**Tpi1l1, Triosephosphate isomerase in Rattus norvegicus [A0A0G2JWU1]**

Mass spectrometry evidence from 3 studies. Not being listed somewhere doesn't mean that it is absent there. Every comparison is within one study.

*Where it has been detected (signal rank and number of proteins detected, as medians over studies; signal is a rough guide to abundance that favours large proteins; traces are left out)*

* bone marrow mesenchymal stromal cells; #380 of 7300 (1 study)
* PC12 cells; #1700 of 3900 (1 study)
* spinal cord; #3500 of 7100 (1 study)